Title: Human pancreatic ductal organoids compared with the exocrine tissue they come from (rows 1–296 of 888)

Human pancreatic ductal organoids grown in culture were compared with dissociated, sorted live cells from adult human exocrine pancreas, the islet-isolation by-product from which such organoids are derived. The exocrine tissue is dominated by acinar cells that secrete digestive enzymes, whereas the organoids expand duct-like progenitor cells.

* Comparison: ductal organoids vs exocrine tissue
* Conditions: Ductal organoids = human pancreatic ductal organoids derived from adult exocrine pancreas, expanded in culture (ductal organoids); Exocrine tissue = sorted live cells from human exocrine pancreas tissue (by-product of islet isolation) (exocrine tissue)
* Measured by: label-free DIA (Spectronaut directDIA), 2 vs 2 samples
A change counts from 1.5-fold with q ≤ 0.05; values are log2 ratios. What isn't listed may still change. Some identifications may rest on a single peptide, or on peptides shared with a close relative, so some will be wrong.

Of 4371 proteins tested, 479 were higher and 409 lower in “Ductal organoids” than in “Exocrine tissue”.

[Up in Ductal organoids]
* ALDH3A1 Aldehyde dehydrogenase, dimeric NADP-preferring [+10.4, 2/2 agree]
* AGR2 Anterior gradient protein 2 homolog [+7.3, 2/2 agree]
* S100A6 Protein S100-A6 [+6.7, 2/2 agree]
* KRT19 Keratin, type I cytoskeletal 19 [+5.2, 2/2 agree]
* UNC119B Protein unc-119 homolog B [+5.2, 2/2 agree]
* TSPAN8 Tetraspanin-8 [+5.1, 2/2 agree]
* H3C15 Histone H3.2 [+5.1, 2/2 agree]
* ACTG1 Actin, cytoplasmic 2 [+5.1, 2/2 agree]
* CKMT1A Creatine kinase U-type, mitochondrial [+5.0, 2/2 agree]
* MRPL14 Large ribosomal subunit protein uL14m [+4.7, 2/2 agree]
* RPL29 Large ribosomal subunit protein eL29 [+4.6, 2/2 agree]
* MARCKSL1 MARCKS-related protein [+4.3, 2/2 agree]
* PFKP ATP-dependent 6-phosphofructokinase, platelet type [+4.3, 2/2 agree]
* FXYD3 FXYD domain-containing ion transport regulator 3 [+4.3, 2/2 agree]
* S100A16 Protein S100-A16 [+4.3, 2/2 agree]
* ITGB4 Integrin beta-4 [+4.3, 2/2 agree]
* SLC12A2 Solute carrier family 12 member 2 [+4.2, 2/2 agree]
* MUC1 Mucin-1 [+4.2, 2/2 agree]
* MCU Calcium uniporter protein, mitochondrial [+4.1, 2/2 agree]
* VIL1 Villin-1 [+4.0, 2/2 agree]
* FASN Fatty acid synthase [+3.7, 2/2 agree]
* KRT7 Keratin, type II cytoskeletal 7 [+3.7, 2/2 agree]
* RECQL5 ATP-dependent DNA helicase Q5 [+3.6, 2/2 agree]
* PPIC Peptidyl-prolyl cis-trans isomerase C [+3.5, 2/2 agree]
* PLS1 Plastin-1 [+3.5, 2/2 agree]
* JPT1 Jupiter microtubule associated homolog 1 [+3.5, 2/2 agree]
* PGAM1 Phosphoglycerate mutase 1 [+3.5, 2/2 agree]
* RPS26 Small ribosomal subunit protein eS26 [+3.4, 2/2 agree]
* P4HA1 Prolyl 4-hydroxylase subunit alpha-1 [+3.4, 2/2 agree]
* IGF2BP2 Insulin-like growth factor 2 mRNA-binding protein 2 [+3.3, 2/2 agree]
* RPL36AL Ribosomal protein eL42-like [+3.3, 2/2 agree]
* LMO7 LIM domain only protein 7 [+3.3, 2/2 agree]
* PFKM ATP-dependent 6-phosphofructokinase, muscle type [+3.2, 2/2 agree]
* BAG2 BAG family molecular chaperone regulator 2 [+3.2, 2/2 agree]
* TOMM20 Mitochondrial import receptor subunit TOM20 homolog [+3.1, 2/2 agree]
* AKR1B10 Aldo-keto reductase family 1 member B10 [+3.1, 2/2 agree]
* EPB41L2 Band 4.1-like protein 2 [+3.0, 2/2 agree]
* PSMB3 Proteasome subunit beta type-3 [+2.9, 2/2 agree]
* HK2 Hexokinase-2 [+2.9, 2/2 agree]
* ITGA6 Integrin alpha-6 [+2.9, 2/2 agree]
* RPLP0 Large ribosomal subunit protein uL10 [+2.9, 2/2 agree]
* ME1 NADP-dependent malic enzyme [+2.8, 2/2 agree]
* GAPDH Glyceraldehyde-3-phosphate dehydrogenase [+2.8, 2/2 agree]
* PKM Pyruvate kinase PKM [+2.8, 2/2 agree]
* LDHA L-lactate dehydrogenase A chain [+2.8, 2/2 agree]
* ASPH Aspartyl/asparaginyl beta-hydroxylase [+2.7, 2/2 agree]
* RAB25 Ras-related protein Rab-25 [+2.7, 2/2 agree]
* ACAT2 Acetyl-CoA acetyltransferase, cytosolic [+2.7, 2/2 agree]
* GSN Gelsolin [+2.7, 2/2 agree]
* ABCC3 ATP-binding cassette sub-family C member 3 [+2.7, 2/2 agree]
* RPL14 Large ribosomal subunit protein eL14 [+2.7, 2/2 agree]
* ANXA2 Annexin A2 [+2.7, 2/2 agree]
* G6PD Glucose-6-phosphate 1-dehydrogenase [+2.7, 2/2 agree]
* AKR1C3 Aldo-keto reductase family 1 member C3 [+2.7, 2/2 agree]
* ALDOC Fructose-bisphosphate aldolase C [+2.6, 2/2 agree]
* ATP5MF ATP synthase F(0) complex subunit f, mitochondrial [+2.6, 2/2 agree]
* GMDS GDP-mannose 4,6 dehydratase [+2.6, 2/2 agree]
* DPY30 Protein dpy-30 homolog [+2.6, 2/2 agree]
* PGK2 Phosphoglycerate kinase 2 [+2.6, 2/2 agree]
* MRRF Ribosome-recycling factor, mitochondrial [+2.6, 2/2 agree]
* HNF4A Hepatocyte nuclear factor 4-alpha [+2.6, 2/2 agree]
* STAT6 Signal transducer and activator of transcription 6 [+2.6, 2/2 agree]
* GALE UDP-glucose 4-epimerase [+2.6, 2/2 agree]
* MED12 Mediator of RNA polymerase II transcription subunit 12 [+2.6, 2/2 agree]
* DHRS4 Dehydrogenase/reductase SDR family member 4 [+2.5, 2/2 agree]
* ATP5F1C ATP synthase F(1) complex subunit gamma, mitochondrial [+2.5, 2/2 agree]
* PYCR1 Pyrroline-5-carboxylate reductase 1, mitochondrial [+2.5, 2/2 agree]
* ACY1 Aminoacylase-1 [+2.5, 2/2 agree]
* CA2 Carbonic anhydrase 2 [+2.5, 2/2 agree]
* FUT8 Alpha-(1,6)-fucosyltransferase [+2.5, 2/2 agree]
* OXCT1 Succinyl-CoA:3-ketoacid coenzyme A transferase 1, mitochondrial [+2.5, 2/2 agree]
* H3-3A Histone H3.3 [+2.5, 2/2 agree]
* TUBA4A Tubulin alpha-4A chain [+2.4, 2/2 agree]
* MRPL55 Large ribosomal subunit protein mL55 [+2.4, 2/2 agree]

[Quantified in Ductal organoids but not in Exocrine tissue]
* NQO1 NAD(P)H dehydrogenase [quinone] 1 [2/2 replicates]
* CA9 Carbonic anhydrase 9 [2/2 replicates]
* CYSTM1 Cysteine-rich and transmembrane domain-containing protein 1 [2/2 replicates]
* CLDN18 Claudin-18 [2/2 replicates]
* UQCR11 Cytochrome b-c1 complex subunit 10 [2/2 replicates]
* IER5 Immediate early response gene 5 protein [2/2 replicates]
* GPX2 Glutathione peroxidase 2 [2/2 replicates]
* VSIG1 V-set and immunoglobulin domain-containing protein 1 [2/2 replicates]
* H3C1 Histone H3.1 [2/2 replicates]
* TUBB3 Tubulin beta-3 chain [2/2 replicates]
* UGT1A1 UDP-glucuronosyltransferase 1A1 [2/2 replicates]
* CALB2 Calretinin [2/2 replicates]
* PIH1D1 PIH1 domain-containing protein 1 [2/2 replicates]
* TUBA1C Tubulin alpha-1C chain [2/2 replicates]
* CEACAM5 Cell adhesion molecule CEACAM5 [2/2 replicates]
* POTEKP Putative beta-actin-like protein 3 [2/2 replicates]
* REG4 Regenerating islet-derived protein 4 [2/2 replicates]
* AURKAIP1 Small ribosomal subunit protein mS38 [2/2 replicates]
* RAC1 Ras-related C3 botulinum toxin substrate 1 [2/2 replicates]
* TSC22D1 TSC22 domain family protein 1 [2/2 replicates]
* MPDU1 Mannose-P-dolichol utilization defect 1 protein [2/2 replicates]
* EMP3 Epithelial membrane protein 3 [2/2 replicates]
* SNRPE Small nuclear ribonucleoprotein E [2/2 replicates]
* GSTA1 Glutathione S-transferase A1 [2/2 replicates]
* EPS8L3 Epidermal growth factor receptor kinase substrate 8-like protein 3 [2/2 replicates]
* ACOT13 Acyl-coenzyme A thioesterase 13 [2/2 replicates]
* TET2 Methylcytosine dioxygenase TET2 [2/2 replicates]
* TUBB2A Tubulin beta-2A chain [2/2 replicates]
* AKR1D1 Aldo-keto reductase family 1 member D1 [2/2 replicates]
* FHL2 Four and a half LIM domains protein 2 [2/2 replicates]
* SERPINB5 Serpin B5 [2/2 replicates]
* ACACA Acetyl-CoA carboxylase 1 [2/2 replicates]
* CEACAM6 Cell adhesion molecule CEACAM6 [2/2 replicates]
* AHR Aryl hydrocarbon receptor [2/2 replicates]
* CHAF1B Chromatin assembly factor 1 subunit B [2/2 replicates]
* TNS4 Tensin-4 [2/2 replicates]
* TUBB2B Tubulin beta-2B chain [2/2 replicates]
* CREG1 Protein CREG1 [2/2 replicates]
* UGT8 2-hydroxyacylsphingosine 1-beta-galactosyltransferase [2/2 replicates]
* ADAM9 Disintegrin and metalloproteinase domain-containing protein 9 [2/2 replicates]
* KRTCAP2 Dolichyl-diphosphooligosaccharide--protein glycosyltransferase subunit KCP2 [2/2 replicates]
* FAM171A1 Protein FAM171A1 [2/2 replicates]
* ATXN7L3B Ataxin-7-like protein 3B [2/2 replicates]
* SMARCB1 SWI/SNF-related matrix-associated actin-dependent regulator of chromatin subfamily B member 1 [2/2 replicates]
* GALNT5 Polypeptide N-acetylgalactosaminyltransferase 5 [2/2 replicates]
* ECM1 Extracellular matrix protein 1 [2/2 replicates]
* GK Glycerol kinase [2/2 replicates]
* TMPRSS4 Transmembrane protease serine 4 [2/2 replicates]
* TRIP13 Pachytene checkpoint protein 2 homolog [2/2 replicates]
* SLC35E1 Solute carrier family 35 member E1 [2/2 replicates]
* ARF1 ADP-ribosylation factor 1 [2/2 replicates]
* ATP6AP2 Renin receptor [2/2 replicates]
* MT-CO1 Cytochrome c oxidase subunit 1 [2/2 replicates]
* CD55 Complement decay-accelerating factor [2/2 replicates]
* PLEK2 Pleckstrin-2 [2/2 replicates]
* PPP3CB Serine/threonine-protein phosphatase 2B catalytic subunit beta isoform [2/2 replicates]
* TOP2A DNA topoisomerase 2-alpha [2/2 replicates]
* SHB SH2 domain-containing adapter protein B [2/2 replicates]
* RAB3B Ras-related protein Rab-3B [2/2 replicates]
* GGA1 ADP-ribosylation factor-binding protein GGA1 [2/2 replicates]
* TMEM115 Transmembrane protein 115 [2/2 replicates]
* MANEA Glycoprotein endo-alpha-1,2-mannosidase [2/2 replicates]
* GDPGP1 GDP-D-glucose phosphorylase 1 [2/2 replicates]
* PCBP3 Poly(rC)-binding protein 3 [2/2 replicates]
* RAB43 Ras-related protein Rab-43 [2/2 replicates]
* POTEI POTE ankyrin domain family member I [2/2 replicates]
* GLDC Glycine dehydrogenase (decarboxylating), mitochondrial [2/2 replicates]
* TMEM41A Transmembrane protein 41A [2/2 replicates]
* FA2H Fatty acid 2-hydroxylase [2/2 replicates]
* IFI30 Gamma-interferon-inducible lysosomal thiol reductase [2/2 replicates]
* RAB20 Ras-related protein Rab-20 [2/2 replicates]
* CSNK1E Casein kinase I isoform epsilon [2/2 replicates]
* CDCP1 CUB domain-containing protein 1 [2/2 replicates]
* CLDN2 Claudin-2 [2/2 replicates]

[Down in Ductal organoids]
* CPA1 Carboxypeptidase A1 [-9.8, 2/2 agree]
* REG1A Lithostathine-1-alpha [-7.3, 2/2 agree]
* PDIA2 Protein disulfide-isomerase A2 [-7.2, 2/2 agree]
* MGMT Methylated-DNA--protein-cysteine methyltransferase [-6.7, 2/2 agree]
* SORBS1 Sorbin and SH3 domain-containing protein 1 [-6.5, 2/2 agree]
* COMMD8 COMM domain-containing protein 8 [-6.4, 2/2 agree]
* PRSS1 Serine protease 1 [-5.9, 2/2 agree]
* URB1 Nucleolar pre-ribosomal-associated protein 1 [-5.8, 2/2 agree]
* HDDC3 Guanosine-3',5'-bis(diphosphate) 3'-pyrophosphohydrolase MESH1 [-5.7, 2/2 agree]
* SPINK1 Serine protease inhibitor Kazal-type 1 [-5.6, 2/2 agree]
* GP2 Pancreatic secretory granule membrane major glycoprotein GP2 [-5.5, 2/2 agree]
* ALDH1L1 Cytosolic 10-formyltetrahydrofolate dehydrogenase [-5.4, 2/2 agree]
* HSPB1 Heat shock protein beta-1 [-5.4, 2/2 agree]
* DNAJB6 DnaJ homolog subfamily B member 6 [-5.2, 2/2 agree]
* RBP1 Retinol-binding protein 1 [-5.2, 2/2 agree]
* CDKAL1 Threonylcarbamoyladenosine tRNA methylthiotransferase [-5.1, 2/2 agree]
* GSTM1 Glutathione S-transferase Mu 1 [-5.0, 2/2 agree]
* PRSS3 Trypsin-3 [-5.0, 2/2 agree]
* CRIP2 Cysteine-rich protein 2 [-4.8, 2/2 agree]
* SP3 Transcription factor Sp3 [-4.7, 2/2 agree]
* PRRC2B Protein PRRC2B [-4.7, 2/2 agree]
* MCEE Methylmalonyl-CoA epimerase, mitochondrial [-4.6, 2/2 agree]
* GATM Glycine amidinotransferase, mitochondrial [-4.5, 2/2 agree]
* SMYD5 Protein-lysine N-trimethyltransferase SMYD5 [-4.4, 2/2 agree]
* PIK3R1 Phosphatidylinositol 3-kinase regulatory subunit alpha [-4.4, 2/2 agree]
* TMEM97 Sigma intracellular receptor 2 [-4.3, 2/2 agree]
* MBNL1 Muscleblind-like protein 1 [-4.1, 2/2 agree]
* TELO2 Telomere length regulation protein TEL2 homolog [-4.0, 2/2 agree]
* ANXA6 Annexin A6 [-3.8, 2/2 agree]
* RAE1 mRNA export factor RAE1 [-3.8, 2/2 agree]
* ABAT 4-aminobutyrate aminotransferase, mitochondrial [-3.7, 2/2 agree]
* CLDN3 Claudin-3 [-3.6, 2/2 agree]
* INIP SOSS complex subunit C [-3.5, 2/2 agree]
* SLC44A2 Choline transporter-like protein 2 [-3.5, 2/2 agree]
* SORBS2 Sorbin and SH3 domain-containing protein 2 [-3.4, 2/2 agree]
* FAM98C Protein FAM98C [-3.4, 2/2 agree]
* TMEM147 BOS complex subunit TMEM147 [-3.4, 2/2 agree]
* HNF1B Hepatocyte nuclear factor 1-beta [-3.2, 2/2 agree]
* PGGT1B Geranylgeranyl transferase type-1 subunit beta [-3.2, 2/2 agree]
* PIK3AP1 Phosphoinositide 3-kinase adapter protein 1 [-3.2, 2/2 agree]
* EPHX1 Epoxide hydrolase 1 [-3.2, 2/2 agree]
* GGT1 Glutathione hydrolase 1 proenzyme [-3.1, 2/2 agree]
* GDAP1 Ganglioside-induced differentiation-associated protein 1 [-3.1, 2/2 agree]
* IRF2BPL Probable E3 ubiquitin-protein ligase IRF2BPL [-3.1, 2/2 agree]
* MECP2 Methyl-CpG-binding protein 2 [-3.1, 2/2 agree]
* AGO2 Protein argonaute-2 [-3.1, 2/2 agree]
* HAAO 3-hydroxyanthranilate 3,4-dioxygenase [-3.1, 2/2 agree]
* LIPA Lysosomal acid lipase/cholesteryl ester hydrolase [-3.1, 2/2 agree]
* PCM1 Pericentriolar material 1 protein [-3.0, 2/2 agree]
* ERI3 ERI1 exoribonuclease 3 [-3.0, 2/2 agree]
* PRSS2 Trypsin-2 [-3.0, 2/2 agree]
* DNAJB4 DnaJ homolog subfamily B member 4 [-3.0, 2/2 agree]
* PPM1F Protein phosphatase 1F [-3.0, 2/2 agree]
* CRELD2 Protein disulfide isomerase CRELD2 [-3.0, 2/2 agree]
* CBR4 3-oxoacyl-[acyl-carrier-protein] reductase [-3.0, 2/2 agree]
* SCLY Selenocysteine lyase [-2.9, 2/2 agree]
* MAPK9 Mitogen-activated protein kinase 9 [-2.9, 2/2 agree]
* H1-2 Histone H1.2 [-2.9, 2/2 agree]
* GGACT Gamma-glutamylaminecyclotransferase [-2.9, 2/2 agree]
* STXBP6 Syntaxin-binding protein 6 [-2.9, 2/2 agree]
* MPP7 MAGUK p55 subfamily member 7 [-2.9, 2/2 agree]
* IFRD2 Interferon-related developmental regulator 2 [-2.9, 2/2 agree]
* LMF1 Lipase maturation factor 1 [-2.8, 2/2 agree]
* PAPSS2 Bifunctional 3'-phosphoadenosine 5'-phosphosulfate synthase 2 [-2.8, 2/2 agree]
* YBX3 Y-box-binding protein 3 [-2.8, 2/2 agree]
* SAMHD1 Deoxynucleoside triphosphate triphosphohydrolase SAMHD1 [-2.8, 2/2 agree]
* PBLD Phenazine biosynthesis-like domain-containing protein [-2.8, 2/2 agree]
* FASTKD2 FAST kinase domain-containing protein 2, mitochondrial [-2.8, 2/2 agree]
* TCEAL3 Transcription elongation factor A protein-like 3 [-2.8, 2/2 agree]
* ALDH1L2 Mitochondrial 10-formyltetrahydrofolate dehydrogenase [-2.8, 2/2 agree]
* SLC43A1 Large neutral amino acids transporter small subunit 3 [-2.8, 2/2 agree]
* CHID1 Chitinase domain-containing protein 1 [-2.7, 2/2 agree]
* CFL2 Cofilin-2 [-2.7, 2/2 agree]
* NAGK N-acetyl-D-glucosamine kinase [-2.7, 2/2 agree]

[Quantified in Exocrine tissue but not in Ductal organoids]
* REG1B Lithostathine-1-beta [2/2 replicates]
* CELA3A Chymotrypsin-like elastase family member 3A [2/2 replicates]
* CELA2A Chymotrypsin-like elastase family member 2A [2/2 replicates]
* AMY2A Pancreatic alpha-amylase [2/2 replicates]
* KLK1 Kallikrein-1 [2/2 replicates]
* CPA5 Carboxypeptidase A5 [2/2 replicates]
* SYCN Syncollin [2/2 replicates]
* CUZD1 CUB and zona pellucida-like domain-containing protein 1 [2/2 replicates]
* CELA2B Chymotrypsin-like elastase family member 2B [2/2 replicates]
* GNMT Glycine N-methyltransferase [2/2 replicates]
* FGL1 Fibrinogen-like protein 1 [2/2 replicates]
* SCLT1 Sodium channel and clathrin linker 1 [2/2 replicates]
* PNLIPRP1 Inactive pancreatic lipase-related protein 1 [2/2 replicates]
* ZNHIT6 Box C/D snoRNA protein 1 [2/2 replicates]
* TMED6 Transmembrane emp24 domain-containing protein 6 [2/2 replicates]
* LGALS2 Galectin-2 [2/2 replicates]
* MAT1A S-adenosylmethionine synthase isoform type-1 [2/2 replicates]
* NEURL3 E3 ubiquitin-protein ligase NEURL3 [2/2 replicates]
* AQP1 Aquaporin-1 [2/2 replicates]
* CTRL Chymotrypsin-like protease CTRL-1 [2/2 replicates]
* LCP1 Plastin-2 [2/2 replicates]
* RGN Regucalcin [2/2 replicates]
* PLTP Phospholipid transfer protein [2/2 replicates]
* SERPINI2 Serpin I2 [2/2 replicates]
* HOGA1 4-hydroxy-2-oxoglutarate aldolase, mitochondrial [2/2 replicates]
* CLDN10 Claudin-10 [2/2 replicates]
* ERO1B ERO1-like protein beta [2/2 replicates]
* FBRSL1 Fibrosin-1-like protein [2/2 replicates]
* TEX261 Protein TEX261 [2/2 replicates]
* SLC38A1 Sodium-coupled neutral amino acid symporter 1 [2/2 replicates]
* KCP Kielin/chordin-like protein [2/2 replicates]
* CLPS Colipase [2/2 replicates]
* TPST2 Protein-tyrosine sulfotransferase 2 [2/2 replicates]
* WASF1 Actin-binding protein WASF1 [2/2 replicates]
* TMEM65 Transmembrane protein 65 [2/2 replicates]
* PPY Pancreatic polypeptide prohormone [2/2 replicates]
* CFTR Cystic fibrosis transmembrane conductance regulator [2/2 replicates]
* PGGHG Protein-glucosylgalactosylhydroxylysine glucosidase [2/2 replicates]
* REG3A Regenerating islet-derived protein 3-alpha [2/2 replicates]
* NID1 Nidogen-1 [2/2 replicates]
* GPT Alanine aminotransferase 1 [2/2 replicates]
* S100A12 Protein S100-A12 [2/2 replicates]
* COX7A1 Cytochrome c oxidase subunit 7A1, mitochondrial [2/2 replicates]
* PPP1R11 E3 ubiquitin-protein ligase PPP1R11 [2/2 replicates]
* SERPING1 Plasma protease C1 inhibitor [2/2 replicates]
* CTRB2 Chymotrypsinogen B2 [2/2 replicates]
* NRCAM Neuronal cell adhesion molecule [2/2 replicates]
* RCHY1 RING finger and CHY zinc finger domain-containing protein 1 [2/2 replicates]
* ARMCX1 Armadillo repeat-containing X-linked protein 1 [2/2 replicates]
* SYCP1 Synaptonemal complex protein 1 [2/2 replicates]
* CAMK1D Calcium/calmodulin-dependent protein kinase type 1D [2/2 replicates]
* ALG14 UDP-N-acetylglucosamine transferase subunit ALG14 [2/2 replicates]
* SYTL5 Synaptotagmin-like protein 5 [2/2 replicates]
* ERICH5 Glutamate-rich protein 5 [2/2 replicates]
* PABPC3 Polyadenylate-binding protein 3 [2/2 replicates]
* TLR3 Toll-like receptor 3 [2/2 replicates]
* APOBEC2 C->U-editing enzyme APOBEC-2 [2/2 replicates]
* AQP8 Aquaporin-8 [2/2 replicates]
* FAM184A Protein FAM184A [2/2 replicates]
* ENPP1 Ectonucleotide pyrophosphatase/phosphodiesterase family member 1 [2/2 replicates]
* SYNGR1 Synaptogyrin-1 [2/2 replicates]
* PTPRS Receptor-type tyrosine-protein phosphatase S [2/2 replicates]
* LSP1 Lymphocyte-specific protein 1 [2/2 replicates]
* CPA3 Mast cell carboxypeptidase A [2/2 replicates]
* TYMP Thymidine phosphorylase [2/2 replicates]
* TAGLN Transgelin [2/2 replicates]
* TCEA3 Transcription elongation factor A protein 3 [2/2 replicates]
* SERPINI1 Neuroserpin [2/2 replicates]
* KCNJ5 G protein-activated inward rectifier potassium channel 4 [2/2 replicates]
* FHL1 Four and a half LIM domains protein 1 [2/2 replicates]
* PLSCR4 Phospholipid scramblase 4 [2/2 replicates]
* BCAM Basal cell adhesion molecule [2/2 replicates]
* ADCK1 AarF domain-containing protein kinase 1 [2/2 replicates]
* FERMT2 Fermitin family homolog 2 [2/2 replicates]

Acinar secretory proteins such as amylase, elastases, carboxypeptidases A1 and A5, trypsins, syncollin, lithostathines and GP2 are much lower or not detected in organoids, while duct epithelial proteins such as KRT19, KRT7, MUC1, AGR2, TSPAN8 and the ion co-transporter SLC12A2 are higher. The comparison contrasts cultured cells with freshly dissociated tissue, so culture-induced proteins are mixed in with cell identity; examples are the stress-responsive enzymes ALDH3A1 and NQO1 and the hypoxia-associated carbonic anhydrase CA9, which was detected only in organoids.